Title: Vesicle-fusing ATPase (NSF) in Equus caballus [A0A3Q2LNJ4]

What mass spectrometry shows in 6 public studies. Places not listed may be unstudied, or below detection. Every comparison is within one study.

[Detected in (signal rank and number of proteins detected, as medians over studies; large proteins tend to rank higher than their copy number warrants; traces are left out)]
left ventricle: rank 1100 of 4500 (1 study)
right ventricle: rank 1200 of 4600 (1 study)
myofibroblasts: rank 1200 of 3200 (1 study)
common digital extensor tendon: rank 1300 of 3800 (1 study)
superficial digital flexor tendon: rank 1400 of 4600 (1 study)
deep digital flexor tendon: rank 1400 of 3900 (1 study)
right atrium: rank 1600 of 3900 (2 studies, 1100 to 2000)
articular cartilage: rank 1400 of 3000 (1 study)
left atrium: rank 1600 of 3100 (3 studies, 1200 to 2000)